Ribosomal protein (RHTO_05301), Rhodotorula toruloides [M7XG68]

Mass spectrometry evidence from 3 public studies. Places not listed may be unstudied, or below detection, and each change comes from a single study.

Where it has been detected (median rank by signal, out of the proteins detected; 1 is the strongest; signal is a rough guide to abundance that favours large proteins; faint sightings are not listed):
* cultured cells	no. 140 of 2800 (3 studies, 93 to 260)

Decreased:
* Rhodotorula toruloides cells grown on xylose in batch bioreactors | 120 h stationary phase vs 48 h exponential phase | 1.8-fold (n=3)
* Rhodotorula toruloides cells grown on xylose in batch bioreactors | adapted strain with 20 mmol/L H2O2 (171 h) vs parental strain without H2O2 (168 h), both in late stationary phase | 1.6-fold (n=3)